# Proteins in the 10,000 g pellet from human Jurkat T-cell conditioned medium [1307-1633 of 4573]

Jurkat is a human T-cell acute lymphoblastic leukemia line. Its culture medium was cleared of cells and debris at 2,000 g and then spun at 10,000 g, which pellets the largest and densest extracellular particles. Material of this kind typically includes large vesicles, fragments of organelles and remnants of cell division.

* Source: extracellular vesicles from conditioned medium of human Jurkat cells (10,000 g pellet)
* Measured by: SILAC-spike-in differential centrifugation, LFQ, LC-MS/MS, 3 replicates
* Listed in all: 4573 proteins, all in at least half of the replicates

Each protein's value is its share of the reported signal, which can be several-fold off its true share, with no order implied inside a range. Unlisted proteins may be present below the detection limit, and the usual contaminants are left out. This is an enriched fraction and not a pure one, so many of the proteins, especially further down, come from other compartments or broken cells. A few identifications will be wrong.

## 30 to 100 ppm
* Angio-associated migratory cell protein (AAMP) — known location: cell membrane and cytoplasm
* ATP-binding cassette sub-family C member 4 (ABCC4) — known location: basolateral cell membrane and apical cell membrane
* ATP-binding cassette sub-family F member 2 (ABCF2)
* Alpha/beta hydrolase domain-containing protein 17B (ABHD17B) — known location: cell membrane and recycling endosome membrane
* Active breakpoint cluster region-related protein (ABR) — known location: cell projection and dendritic spine
* Acetyl-CoA carboxylase 1 (ACACA) — known location: cytoplasm and cytosol
* Arf-GAP with coiled-coil, ANK repeat and PH domain-containing protein 2 (ACAP2) — known location: cell membrane and endosome membrane
* Acetyl-CoA acetyltransferase, mitochondrial (ACAT1) — known location: mitochondrion
* Double-stranded RNA-specific adenosine deaminase (ADAR) — known location: cytoplasm and nucleus
* Beta-adducin (ADD2) — known location: cytoplasm and cytoskeleton
* Acireductone dioxygenase (ADI1) — known location: cytoplasm and nucleus
* ATPase family gene 2 protein homolog A (AFG2A) — known location: cytoplasm and mitochondrion
* Alkyldihydroxyacetonephosphate synthase, peroxisomal (AGPS) — known location: peroxisome
* Aldo-keto reductase family 1 member A1 (AKR1A1) — known location: cytoplasm and cytosol
* RAC-gamma serine/threonine-protein kinase (AKT3) — known location: nucleus and cytoplasm
* AP-1 complex subunit beta-1 (AP1B1) — known location: Golgi and cytoplasmic vesicle
* AP-2 complex subunit sigma (AP2S1) — known location: cell membrane and membrane
* AP-3 complex subunit delta-1 (AP3D1) — known location: cytoplasm and Golgi
* ADP-ribosylation factor 4 (ARF4) — known location: Golgi and membrane
* ADP-ribosylation factor 5 (ARF5) — known location: Golgi and cytoplasm
* ADP-ribosylation factor GTPase-activating protein 3 (ARFGAP3) — known location: cytoplasm and Golgi
* Brefeldin A-inhibited guanine nucleotide-exchange protein 1 (ARFGEF1) — known location: cytoplasm and perinuclear region
* Rho GTPase-activating protein 30 (ARHGAP30) — known location: cytoplasmic vesicle
* Beta-arrestin-2 (ARRB2) — known location: cytoplasm and nucleus
* Asparagine synthetase [glutamine-hydrolyzing] (ASNS)
* Argininosuccinate synthase (ASS1) — known location: cytoplasm and cytosol
* ATPase family AAA domain-containing protein 3A (ATAD3A) — known location: mitochondrion
* Sarcoplasmic/endoplasmic reticulum calcium ATPase 3 (ATP2A3) — known location: nucleus and endoplasmic reticulum
* ATP synthase peripheral stalk subunit d, mitochondrial (ATP5PD) — known location: mitochondrion
* ATP synthase peripheral stalk subunit OSCP, mitochondrial (ATP5PO) — known location: mitochondrion
* V-type proton ATPase subunit H (ATP6V1H) — known location: cytoplasmic vesicle and clathrin-coated vesicle membrane
* BRISC and BRCA1-A complex member 1 (BABAM1) — known location: cytoplasm and nucleus
* Bargin (BARGIN) — known location: cell membrane and cytoplasm
* BRCA2 and CDKN1A-interacting protein (BCCIP) — known location: nucleus and cytoplasm
* Dehydrogenase/reductase SDR family member 6 (BDH2) — known location: cytoplasm
* Tyrosine-protein kinase Blk (BLK) — known location: cell membrane
* Flavin reductase (NADPH) (BLVRB) — known location: cytoplasm
* 3'(2'),5'-bisphosphate nucleotidase 1 (BPNT1)
* Calumenin (CALU) — known location: endoplasmic reticulum and Golgi
* Calcium/calmodulin-dependent protein kinase type II subunit gamma (CAMK2G) — known location: sarcoplasmic reticulum membrane
* Caspase recruitment domain-containing protein 6 (CARD6)
* Histone-arginine methyltransferase CARM1 (CARM1) — known location: nucleus and cytoplasm
* Caspase-3 (CASP3) — known location: cytoplasm
* Coiled-coil domain-containing protein 93 (CCDC93) — known location: early endosome
* CD151 antigen (CD151) — known location: cell membrane
* Lymphocyte function-associated antigen 3 (CD58) — known location: cell membrane
* CD63 antigen (CD63) — known location: cell membrane and lysosome
* CDKN2A-interacting protein (CDKN2AIP) — known location: nucleus and nucleoplasm
* Cingulin (CGN) — known location: cell junction and tight junction
* MICOS complex subunit MIC19 (CHCHD3) — known location: mitochondrion and cytoplasm
* Charged multivesicular body protein 5 (CHMP5) — known location: cytoplasm and cytosol
* Probable cytosolic iron-sulfur protein assembly protein CIAO1 (CIAO1) — known location: cytoplasm
* Anamorsin (CIAPIN1) — known location: cytoplasm and nucleus
* Calcium and integrin-binding protein 1 (CIB1) — known location: membrane and cell membrane
* Metal transporter CNNM3 (CNNM3) — known location: cell membrane
* COMM domain-containing protein 3 (COMMD3) — known location: cytoplasm and nucleus
* Coatomer subunit epsilon (COPE) — known location: cytoplasm and Golgi
* Copine-3 (CPNE3) — known location: nucleus and cytoplasm
* Copine-6 (CPNE6) — known location: cytoplasm and cell membrane
* Cleavage and polyadenylation specificity factor subunit 6 (CPSF6) — known location: nucleus and nucleoplasm
* Crooked neck-like protein 1 (CRNKL1) — known location: nucleus
* Beta/gamma crystallin domain-containing protein 1 (CRYBG1)
* Cleavage stimulation factor subunit 2 tau variant (CSTF2T) — known location: nucleus
* Cullin-3 (CUL3) — known location: nucleus and Golgi
* Cullin-5 (CUL5) — known location: nucleus
* Homeobox protein cut-like 1 (CUX1) — known location: nucleus
* Cytoplasmic FMR1-interacting protein 1 (CYFIP1) — known location: cytoplasm and perinuclear region
* Ubiquitin carboxyl-terminal hydrolase CYLD (CYLD) — known location: cytoplasm and perinuclear region
* Cysteine-rich and transmembrane domain-containing protein 1 (CYSTM1) — known location: membrane
* CXXC motif containing zinc binding protein (CZIB)
* DDB1- and CUL4-associated factor 7 (DCAF7) — known location: cytoplasm and nucleus
* Deoxycytidine kinase (DCK) — known location: nucleus
* Dynactin subunit 4 (DCTN4) — known location: cytoplasm and cytoskeleton
* ATP-dependent RNA helicase DDX18 (DDX18) — known location: nucleus and nucleolus
* Probable ATP-dependent RNA helicase DDX20 (DDX20) — known location: cytoplasm and nucleus
* Probable ATP-dependent RNA helicase DDX23 (DDX23) — known location: nucleus and chromosome
* ATP-dependent RNA helicase DDX39A (DDX39A) — known location: nucleus and cytoplasm
* DEP domain-containing protein 1B (DEPDC1B)
* 7-dehydrocholesterol reductase (DHCR7) — known location: endoplasmic reticulum
* Deoxyhypusine synthase (DHPS)
* Exosome complex exonuclease RRP44 (DIS3) — known location: cytoplasm and nucleus
* H/ACA ribonucleoprotein complex subunit DKC1 (DKC1) — known location: nucleus and nucleolus
* Dynein axonemal heavy chain 6 (DNAH6) — known location: cytoplasm and cytoskeleton
* DnaJ homolog subfamily C member 2 (DNAJC2) — known location: nucleus and cytoplasm
* Docking protein 2 (DOK2)
* Elongin-B (ELOB) — known location: nucleus
* Elongator complex protein 1 (ELP1) — known location: cytoplasm and nucleus
* Elongator complex protein 2 (ELP2) — known location: cytoplasm and nucleus
* Endosome-associated-trafficking regulator 1 (ENTR1) — known location: cytoplasm and early endosome
* Glutamate-rich protein 5 (ERICH5)
* Extended synaptotagmin-1 (ESYT1) — known location: endoplasmic reticulum and cell membrane
* Extended synaptotagmin-2 (ESYT2) — known location: cell membrane and endoplasmic reticulum
* Exocyst complex component 3 (EXOC3) — known location: cytoplasm and perinuclear region
* Exocyst complex component 8 (EXOC8) — known location: cytoplasm and perinuclear region
* FAS-associated factor 1 (FAF1) — known location: nucleus
* Fumarylacetoacetase (FAH)
* Constitutive coactivator of PPAR-gamma-like protein 1 (FAM120A) — known location: cytoplasm and cell membrane
* Protein FAM136A (FAM136A)
* F-box/WD repeat-containing protein 11 (FBXW11) — known location: cytoplasm and nucleus
* F-BAR domain only protein 1 (FCHO1) — known location: membrane and clathrin-coated pit
* FHF complex subunit HOOK interacting protein 2A (FHIP2A)
* Peptidyl-prolyl cis-trans isomerase FKBP3 (FKBP3) — known location: nucleus
* Peptidyl-prolyl cis-trans isomerase FKBP5 (FKBP5) — known location: cytoplasm and nucleus
* Protein farnesyltransferase/geranylgeranyltransferase type-1 subunit alpha (FNTA)
* RNA-binding protein FXR1 (FXR1) — known location: cytoplasm and cytoplasmic ribonucleoprotein granule
* Cyclin-G-associated kinase (GAK) — known location: cytoplasm and perinuclear region
* Polypeptide N-acetylgalactosaminyltransferase 2 (GALNT2) — known location: Golgi and secreted
* 1,4-alpha-glucan-branching enzyme (GBE1)
* Gem-associated protein 5 (GEMIN5) — known location: nucleus and nucleoplasm
* GDP-L-fucose synthase (GFUS)
* Gamma-glutamylcyclotransferase (GGCT)
* Gamma-glutamyl hydrolase (GGH) — known location: secreted and extracellular space
* GTPase IMAP family member 4 (GIMAP4) — known location: cytoplasm and cytosol
* PDZ domain-containing protein GIPC1 (GIPC1) — known location: cytoplasm and membrane
* Golgi apparatus protein 1 (GLG1) — known location: Golgi and cytoplasm
* Glutamate dehydrogenase 1, mitochondrial (GLUD1/GLUD2) — known location: mitochondrion and endoplasmic reticulum
* Golgi reassembly-stacking protein 2 (GORASP2) — known location: Golgi and endoplasmic reticulum
* Glycerol-3-phosphate dehydrogenase 1-like protein (GPD1L) — known location: cytoplasm
* Gephyrin (GPHN) — known location: postsynaptic cell membrane and cell membrane
* COP9 signalosome complex subunit 1 (GPS1) — known location: cytoplasm and nucleus
* GTP-binding protein 4 (GTPBP4) — known location: nucleus and nucleolus
* Glycophorin-C (GYPC) — known location: cell membrane
* Histone H1.5 (H1-5) — known location: nucleus and chromosome
* Hydroxyacylglutathione hydrolase, mitochondrial (HAGH) — known location: mitochondrion and cytoplasm
* Hepatocyte growth factor-regulated tyrosine kinase substrate (HGS) — known location: cytoplasm and early endosome membrane
* Heterogeneous nuclear ribonucleoprotein A0 (HNRNPA0) — known location: nucleus
* Heterogeneous nuclear ribonucleoprotein D-like (HNRNPDL) — known location: nucleus and cytoplasm
* 17S U2 SnRNP complex component HTATSF1 (HTATSF1) — known location: nucleus and chromosome
* Huntingtin-interacting protein K (HYPK) — known location: nucleus and cytoplasm
* Isoleucine--tRNA ligase, mitochondrial (IARS2) — known location: mitochondrion
* Intercellular adhesion molecule 2 (ICAM2) — known location: membrane and cell projection
* Insulin-degrading enzyme (IDE) — known location: cytoplasm and cytosol
* Insulin-like growth factor 2 mRNA-binding protein 3 (IGF2BP3) — known location: nucleus and cytoplasm
* NF-kappa-B essential modulator (IKBKG) — known location: cytoplasm and nucleus
* Interleukin enhancer-binding factor 2 (ILF2) — known location: nucleus and nucleolus
* Scaffold protein ILK (ILK) — known location: cell junction and focal adhesion
* Insulin receptor (INSR) — known location: cell membrane and late endosome
* Importin-4 (IPO4) — known location: cytoplasm and nucleus
* Importin-7 (IPO7) — known location: cytoplasm and nucleus
* Ubiquitin-like protein ISG15 (ISG15) — known location: cytoplasm and secreted
* E3 ubiquitin-protein ligase Itchy homolog (ITCH) — known location: cell membrane and cytoplasm
* Kinase D-interacting substrate of 220 kDa (KIDINS220) — known location: membrane and late endosome
* Kinesin-like protein KIF20B (KIF20B) — known location: nucleus and cytoplasm
* Kinesin-like protein KIF22 (KIF22) — known location: nucleus and cytoplasm
* Kin of IRRE-like protein 1 (KIRREL1) — known location: cell membrane
* Kelch domain-containing protein 2 (KLHDC2) — known location: nucleus
* Krev interaction trapped protein 1 (KRIT1) — known location: cytoplasm and cytoskeleton
* Kynurenine--oxoglutarate transaminase 3 (KYAT3)
* Leukocyte-associated immunoglobulin-like receptor 1 (LAIR1) — known location: cell membrane
* LIM domain-containing protein 2 (LIMD2) — known location: cytoplasm and nucleus
* Lethal(2) giant larvae protein homolog 1 (LLGL1) — known location: early endosome membrane and Golgi
* Leupaxin (LPXN) — known location: cytoplasm and cell junction
* Leucine-rich repeat and calponin homology domain-containing protein 1 (LRCH1) — known location: cytoplasm
* Leucine-rich repeat-containing protein 59 (LRRC59) — known location: microsome membrane and endoplasmic reticulum
* E3 ubiquitin-protein ligase LRSAM1 (LRSAM1) — known location: cytoplasm
* U6 snRNA-associated Sm-like protein LSm6 (LSM6) — known location: cytoplasm and nucleus
* Acyl-protein thioesterase 2 (LYPLA2) — known location: cytoplasm
* Leucine zipper transcription factor-like protein 1 (LZTFL1) — known location: cytoplasm
* Cation-dependent mannose-6-phosphate receptor (M6PR) — known location: lysosome
* Mitogen-activated protein kinase 14 (MAPK14) — known location: cytoplasm and nucleus
* Mitogen-activated protein kinase 3 (MAPK3) — known location: cytoplasm and nucleus
* MIT domain-containing protein 1 (MITD1) — known location: late endosome membrane and midbody
* MMS19 nucleotide excision repair protein homolog (MMS19) — known location: nucleus and cytoplasm
* MAGUK p55 subfamily member 2 (MPP2) — known location: cytoplasm and cytoskeleton
* Cytochrome c oxidase subunit 2 (MT-CO2) — known location: mitochondrion
* Metastasis-associated protein MTA2 (MTA2) — known location: nucleus
* Serine/threonine-protein kinase mTOR (MTOR) — known location: lysosome and endoplasmic reticulum
* Myotrophin (MTPN) — known location: cytoplasm and nucleus
* Exosome RNA helicase MTR4 (MTREX) — known location: nucleus and nucleoplasm
* Myeloid-associated differentiation marker (MYADM) — known location: membrane
* Myb-binding protein 1A (MYBBP1A) — known location: cytoplasm and nucleus
* MYG1 exonuclease (MYG1) — known location: nucleus and nucleoplasm
* RNA cytidine acetyltransferase (NAT10) — known location: nucleus and nucleolus
* Condensin complex subunit 1 (NCAPD2) — known location: nucleus and cytoplasm
* Nuclear cap-binding protein subunit 1 (NCBP1) — known location: nucleus and cytoplasm
* SH2/SH3 adapter protein NCK1 (NCK1) — known location: cytoplasm and endoplasmic reticulum
* Nck-associated protein 1 (NCKAP1) — known location: cell membrane and cell projection
* Merlin (NF2) — known location: cell projection and filopodium membrane
* Protein Niban 2 (NIBAN2) — known location: cytoplasm and cytosol
* BOS complex subunit NOMO1 (NOMO1) — known location: endoplasmic reticulum
* Neurogenic locus notch homolog protein 2 (NOTCH2) — known location: cell membrane and nucleus
* NSFL1 cofactor p47 (NSFL1C) — known location: nucleus and Golgi
* Nuclear ubiquitous casein and cyclin-dependent kinase substrate 1 (NUCKS1) — known location: nucleus and chromosome
* NudC domain-containing protein 1 (NUDCD1) — known location: cytoplasm and nucleus
* Bis(5'-nucleosyl)-tetraphosphatase [asymmetrical] (NUDT2)
* Nuclear pore complex protein Nup88 (NUP88) — known location: nucleus and nuclear pore complex
* Polyadenylate-binding protein 4 (PABPC4) — known location: cytoplasm
* Gamma-parvin (PARVG) — known location: cell junction and focal adhesion
* Lymphokine-activated killer T-cell-originated protein kinase (PBK)
* Protein-L-isoaspartate(D-aspartate) O-methyltransferase (PCMT1) — known location: cytoplasm and cytosol
* 28 kDa heat- and acid-stable phosphoprotein (PDAP1)
* Phosducin-like protein 3 (PDCL3) — known location: cytoplasm and perinuclear region
* PDZ and LIM domain protein 5 (PDLIM5) — known location: postsynaptic density and presynapse
* 3-phosphoinositide-dependent protein kinase 1 (PDPK1/PDPK2P) — known location: cytoplasm and nucleus
* Sister chromatid cohesion protein PDS5 homolog A (PDS5A) — known location: nucleus
* Sister chromatid cohesion protein PDS5 homolog B (PDS5B) — known location: nucleus
* E3 ubiquitin-protein ligase pellino homolog 2 (PELI2)
* Profilin-2 (PFN2) — known location: cytoplasm and cytoskeleton
* Pleckstrin homology-like domain family B member 3 (PHLDB3)
* Peptidyl-prolyl cis-trans isomerase NIMA-interacting 1 (PIN1) — known location: nucleus and cytoplasm
* PITH domain-containing protein 1 (PITHD1) — known location: cytoplasm
* Mitochondrial-processing peptidase subunit alpha (PMPCA) — known location: mitochondrion
* Pinin (PNN) — known location: nucleus and cell junction
* DNA polymerase delta catalytic subunit (POLD1) — known location: nucleus
* DNA-directed RNA polymerase II subunit RPB1 (POLR2A) — known location: nucleus and cytoplasm
* DNA-directed RNA polymerase II subunit RPB2 (POLR2B) — known location: nucleus
* Liprin-beta-1 (PPFIBP1) — known location: cytoplasm and cell cortex
* Protein phosphatase 1A (PPM1A) — known location: nucleus and cytoplasm
* Neurabin-2 (PPP1R9B) — known location: cytoplasm and cytoskeleton
* Serine/threonine-protein phosphatase 6 regulatory subunit 1 (PPP6R1) — known location: cytoplasm
* cAMP-dependent protein kinase catalytic subunit beta (PRKACB) — known location: cytoplasm and cell membrane
* cAMP-dependent protein kinase type II-alpha regulatory subunit (PRKAR2A) — known location: cytoplasm and cell membrane
* Protein kinase C iota type (PRKCI) — known location: cytoplasm and membrane
* Serine/threonine-protein kinase D2 (PRKD2) — known location: cytoplasm and cell membrane
* Proteasome subunit alpha type-2 (PSMA2) — known location: cytoplasm and nucleus
* Proteasome subunit beta type-2 (PSMB2) — known location: cytoplasm and nucleus
* Proteasome subunit beta type-3 (PSMB3) — known location: cytoplasm and nucleus
* 26S proteasome non-ATPase regulatory subunit 9 (PSMD9)
* Proteasome assembly chaperone 1 (PSMG1) — known location: cytoplasm and endoplasmic reticulum
* Proteasome assembly chaperone 2 (PSMG2) — known location: nucleus
* Serine/threonine-protein phosphatase 2A activator (PTPA) — known location: cytoplasm and nucleus
* Tyrosine-protein phosphatase non-receptor type 23 (PTPN23) — known location: nucleus and cytoplasm
* Tyrosine-protein phosphatase non-receptor type 7 (PTPN7) — known location: cytoplasm and cytoskeleton
* tRNA pseudouridine(38/39) synthase (PUS3) — known location: nucleus
* Pyrroline-5-carboxylate reductase 2 (PYCR2) — known location: cytoplasm and mitochondrion
* Rab11 family-interacting protein 1 (RAB11FIP1) — known location: recycling endosome and cytoplasmic vesicle
* Ras-related protein Rab-18 (RAB18) — known location: endoplasmic reticulum and Golgi
* Ras-related protein Rab-23 (RAB23) — known location: cell membrane and cytoplasm
* Ras-related protein Rab-5A (RAB5A) — known location: cell membrane and early endosome membrane
* Ras-related protein Rab-5B (RAB5B) — known location: cell membrane and early endosome membrane
* Rab GTPase-activating protein 1 (RABGAP1) — known location: cytoplasm and cytosol
* Geranylgeranyl transferase type-2 subunit alpha (RABGGTA)
* mRNA export factor RAE1 (RAE1) — known location: cytoplasm and nucleus
* Ras-related protein Rap-2c (RAP2C) — known location: cytoplasm and recycling endosome membrane
* RNA-binding protein 8A (RBM8A) — known location: nucleus and cytoplasm
* REST corepressor 1 (RCOR1) — known location: nucleus
* Proto-oncogene c-Rel (REL) — known location: nucleus
* Transcription factor p65 (RELA) — known location: nucleus and cytoplasm
* RalBP1-associated Eps domain-containing protein 1 (REPS1) — known location: membrane and clathrin-coated pit
* Replication factor C subunit 5 (RFC5) — known location: nucleus
* Regulator of G-protein signaling 10 (RGS10) — known location: cytoplasm and cytosol
* Receptor-interacting serine/threonine-protein kinase 1 (RIPK1) — known location: cytoplasm and cell membrane
* Ribonuclease H2 subunit B (RNASEH2B) — known location: nucleus
* E3 ubiquitin-protein ligase RNF114 (RNF114) — known location: cytoplasm and nucleus
* RNA polymerase II-associated protein 3 (RPAP3)
* Ribonuclease P protein subunit p30 (RPP30) — known location: nucleus and nucleolus
* Regulation of nuclear pre-mRNA domain-containing protein 1B (RPRD1B) — known location: nucleus
* Small ribosomal subunit protein uS19 (RPS15) — known location: cytoplasm
* Ribosomal L1 domain-containing protein 1 (RSL1D1) — known location: nucleus and nucleolus
* Ras suppressor protein 1 (RSU1)
* RNA 3'-terminal phosphate cyclase (RTCA) — known location: nucleus and nucleoplasm
* Reticulon-4 (RTN4) — known location: endoplasmic reticulum and cell membrane
* RUN and FYVE domain-containing protein 1 (RUFY1) — known location: early endosome membrane
* SUMO-activating enzyme subunit 1 (SAE1) — known location: nucleus
* Myotubularin-related protein 5 (SBF1) — known location: cytoplasm and perinuclear region
* Secretory carrier-associated membrane protein 1 (SCAMP1) — known location: Golgi and recycling endosome membrane
* Vesicle-trafficking protein SEC22b (SEC22B) — known location: endoplasmic reticulum and Golgi
* Protein transport protein Sec23B (SEC23B) — known location: cytoplasmic vesicle and copii-coated vesicle membrane
* Protein transport protein Sec61 subunit alpha isoform 1 (SEC61A1) — known location: endoplasmic reticulum
* Serpin B8 (SERPINB8) — known location: cytoplasm
* Protein SET (SET/SETSIP) — known location: cytoplasm and cytosol
* Splicing factor 3A subunit 2 (SF3A2) — known location: nucleus
* Vesicle transport protein SFT2B (SFT2D2) — known location: membrane
* Adapter SH3BGRL (SH3BGRL) — known location: cytoplasm and cytosol
* Shootin-1 (SHTN1) — known location: perikaryon and cell projection
* Signal-induced proliferation-associated 1-like protein 1 (SIPA1L1) — known location: cytoplasm and cytoskeleton
* Superkiller complex protein 8 (SKIC8) — known location: nucleus and cytoplasm
* SLAIN motif-containing protein 1 (SLAIN1) — known location: cytoplasm and cytoskeleton
* Solute carrier family 2, facilitated glucose transporter member 3 (SLC2A3/SLC2A14) — known location: cell membrane and perikaryon
* Sodium-coupled neutral amino acid symporter 1 (SLC38A1) — known location: cell membrane
* Choline transporter-like protein 1 (SLC44A1) — known location: cell membrane and mitochondrion
* Anion exchange protein 2 (SLC4A2) — known location: apical cell membrane and basolateral cell membrane
* Sodium- and chloride-dependent taurine transporter (SLC6A6) — known location: cell membrane
* SWI/SNF-related matrix-associated actin-dependent regulator of chromatin subfamily A member 4 (SMARCA4) — known location: nucleus
* SWI/SNF-related matrix-associated actin-dependent regulator of chromatin subfamily E member 1 (SMARCE1) — known location: nucleus
* Synaptosomal-associated protein 29 (SNAP29) — known location: cytoplasm and Golgi
* U1 small nuclear ribonucleoprotein A (SNRPA) — known location: nucleus
* Beta-2-syntrophin (SNTB2) — known location: membrane and cytoplasmic vesicle
* Snurportin-1 (SNUPN) — known location: nucleus and cytoplasm
* Sorting nexin-17 (SNX17) — known location: cytoplasm and early endosome
* Superoxide dismutase [Mn], mitochondrial (SOD2) — known location: mitochondrion
* Sorbitol dehydrogenase (SORD) — known location: mitochondrion and cell projection
* Signal recognition particle subunit SRP54 (SRP54) — known location: nucleus and cytoplasm
* Signal recognition particle 9 kDa protein (SRP9) — known location: cytoplasm
* Serine/arginine-rich splicing factor 9 (SRSF9) — known location: nucleus
* Translocon-associated protein subunit delta (SSR4) — known location: endoplasmic reticulum
* STAM-binding protein (STAMBP) — known location: nucleus and membrane
* Signal transducer and activator of transcription 3 (STAT3) — known location: cytoplasm and nucleus
* Stomatin-like protein 2, mitochondrial (STOML2) — known location: cell membrane and mitochondrion
* Small ubiquitin-related modifier 2 (SUMO2) — known location: nucleus and pml body
* Small VCP/p97-interacting protein (SVIP) — known location: membrane and smooth endoplasmic reticulum membrane
* Tyrosine-protein kinase SYK (SYK) — known location: cell membrane and cytoplasm
* Synaptophysin-like protein 1 (SYPL1) — known location: cytoplasmic vesicle membrane and melanosome
* Tax1-binding protein 3 (TAX1BP3) — known location: cytoplasm and nucleus
* TBC1 domain family member 10B (TBC1D10B) — known location: cytoplasm and cell membrane
* F-box-like/WD repeat-containing protein TBL1XR1 (TBL1XR1) — known location: nucleus
* Transcription elongation factor A protein 1 (TCEA1) — known location: nucleus
* THO complex subunit 2 (THOC2) — known location: nucleus and cytoplasm
* Thyroid hormone receptor-associated protein 3 (THRAP3) — known location: nucleus and nucleoplasm
* Cytotoxic granule associated RNA binding protein TIA1 (TIA1) — known location: nucleus and cytoplasm
* Tumor necrosis factor alpha-induced protein 3 (TNFAIP3) — known location: cytoplasm and nucleus
* Transportin-3 (TNPO3) — known location: nucleus and cytoplasm
* Mitochondrial import receptor subunit TOM22 homolog (TOMM22) — known location: mitochondrion
* Mitochondrial import receptor subunit TOM34 (TOMM34) — known location: cytoplasm and mitochondrion
* Nucleoprotein TPR (TPR) — known location: nucleus and nuclear pore complex
* E3 ubiquitin/ISG15 ligase TRIM25 (TRIM25) — known location: cytoplasm and stress granule
* Multifunctional methyltransferase subunit TRM112-like protein (TRMT112) — known location: nucleus and nucleoplasm
* CCA tRNA nucleotidyltransferase 1, mitochondrial (TRNT1) — known location: mitochondrion and cytoplasm
* Tubulin beta-4A chain (TUBB4A) — known location: cytoplasm and cytoskeleton
* Tubulin gamma-1 chain (TUBG1/TUBG2) — known location: cytoplasm and cytoskeleton
* Ubiquitin-associated protein 2-like (UBAP2L) — known location: nucleus and chromosome
* Ubiquitin-conjugating enzyme E2 D3 (UBE2D3/UBE2D2) — known location: cell membrane and endosome membrane
* Ubiquitin-conjugating enzyme E2 variant 1 (UBE2V1) — known location: nucleus
* UBX domain-containing protein 1 (UBXN1) — known location: cytoplasm
* E3 UFM1-protein ligase 1 (UFL1) — known location: endoplasmic reticulum and cytoplasm
* UTP--glucose-1-phosphate uridylyltransferase (UGP2) — known location: cytoplasm
* Vang-like protein 1 (VANGL1) — known location: cell membrane
* Vesicle-associated membrane protein-associated protein A (VAPA) — known location: endoplasmic reticulum and cell membrane
* Guanine nucleotide exchange factor VAV3 (VAV3)
* Prefoldin subunit 3 (VBP1) — known location: cytoplasm and nucleus
* Vacuolar protein sorting-associated protein 33B (VPS33B) — known location: late endosome membrane and lysosome
* Vacuolar protein-sorting-associated protein 36 (VPS36) — known location: cytoplasm and endosome
* WD repeat-containing protein 11 (WDR11) — known location: cytoplasm and cytoskeleton
* Exportin-5 (XPO5) — known location: nucleus and cytoplasm
* Exportin-7 (XPO7) — known location: cytoplasm and nucleus
* 5'-3' exoribonuclease 2 (XRN2) — known location: nucleus and nucleolus
* YTH domain-containing family protein 2 (YTHDF2) — known location: cytoplasm and cytosol